Plasmodium berghei PBANKA_0937700 (60S ribosomal protein L36, putative)

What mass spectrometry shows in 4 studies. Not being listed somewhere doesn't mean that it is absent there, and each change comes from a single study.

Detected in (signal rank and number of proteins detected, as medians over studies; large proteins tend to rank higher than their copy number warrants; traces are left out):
zygotes — #330 of 1200 (1 study)
schizonts — #410 of 1800 (1 study)
salivary gland (Anopheles gambiae with Plasmodium berghei) — #770 of 3000 (1 study)

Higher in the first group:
salivary glands of adult female Anopheles gambiae mosquitoes; Plasmodium berghei infection vs uninfected: quantified only in P. berghei infected (n=3)

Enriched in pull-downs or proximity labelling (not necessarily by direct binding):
anti-RFP pull-downs from Plasmodium berghei ANKA schizonts; mCherry-PP1c pull-down vs wild-type control pull-down: 7.6-fold (n=5)